Metastasis associated 1 family member 2 (MTA2), Bos taurus

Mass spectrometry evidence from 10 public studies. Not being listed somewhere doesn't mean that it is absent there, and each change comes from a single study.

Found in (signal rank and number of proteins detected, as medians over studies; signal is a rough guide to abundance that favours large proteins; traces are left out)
* MDBK cells (Bos taurus with Caprine alphaherpesvirus 1): rank 200 of 3100 (1 study)
* MDBK cells: rank 210 of 3100 (1 study)
* myoblasts: rank 1600 of 4800 (1 study)
* rumen epithelium: rank 1300 of 3000 (1 study)
* granulosa cells: rank 1700 of 4100 (1 study)
* anterior pituitary: rank 1700 of 3800 (1 study)
* cumulus cells: rank 1400 of 2100 (1 study)
* submandibular gland: rank 1800 of 3100 (1 study)
* testis: rank 2600 of 4400 (1 study)
* kidney: rank 3500 of 5200 (1 study)

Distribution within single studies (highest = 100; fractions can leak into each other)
* endometrium decellularized extracellular matrix 100, ovarian cortex decellularized extracellular matrix 46, ovarian medulla decellularized extracellular matrix 41, oviduct decellularized extracellular matrix 38

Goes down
* primary bovine myoblast lines derived from skeletal muscle and expanded in culture; conventional differentiation medium vs undifferentiated myoblasts in myoblast medium: 1.9x (n=2)

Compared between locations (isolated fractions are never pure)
* Bos taurus decellularized extracellular matrix; endometrium vs oviduct: 2.6x higher (n=10)